# NACHT domain-containing protein (LOC100301263) in Bos taurus

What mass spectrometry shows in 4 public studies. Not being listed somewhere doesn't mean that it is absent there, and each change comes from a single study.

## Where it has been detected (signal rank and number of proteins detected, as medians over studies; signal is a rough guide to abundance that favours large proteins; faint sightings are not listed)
- 4-6 cell embryo | #37 of 1600 (1 study)
- embryo | #38 of 1700 (1 study)
- 8-12 cell embryo | #38 of 1600 (1 study)
- blastocyst | #120 of 2200 (2 studies, 91 to 140)
- oocytes | #86 of 560 (1 study)